Title: Nitrososphaera viennensis proteome at 0.75 versus 2 mM inorganic carbon with catalase

Nitrososphaera viennensis is a soil ammonia-oxidizing archaeon that fixes inorganic carbon through the 3-hydroxypropionate/4-hydroxybutyrate cycle. Closed-batch cultures given 0.75 mM inorganic carbon, above the threshold predicted by a thermodynamic model, were compared with cultures given the standard 2 mM. Catalase was added to both to scavenge hydrogen peroxide.

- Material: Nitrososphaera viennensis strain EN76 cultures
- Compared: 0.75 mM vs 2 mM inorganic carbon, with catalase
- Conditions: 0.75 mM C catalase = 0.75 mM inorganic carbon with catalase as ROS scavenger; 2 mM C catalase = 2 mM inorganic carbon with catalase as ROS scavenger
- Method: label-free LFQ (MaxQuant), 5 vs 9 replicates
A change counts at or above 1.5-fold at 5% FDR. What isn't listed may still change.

Of 1079 proteins tested, 2 were higher and none lower in “0.75 mM C catalase” than in “2 mM C catalase”.

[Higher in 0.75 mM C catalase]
- NVIE_018980, Putative NAD-dependent alcohol dehydrogenase; 7.1-fold, 5/5 agree, q=7e-09
- NVIE_003940, CBS domain-containing protein; 2.3-fold, 5/5 agree, q=4e-05

Two proteins pass the test: the putative NAD-dependent alcohol dehydrogenase NVIE_018980 and a CBS domain-containing protein are both higher at the lower carbon level.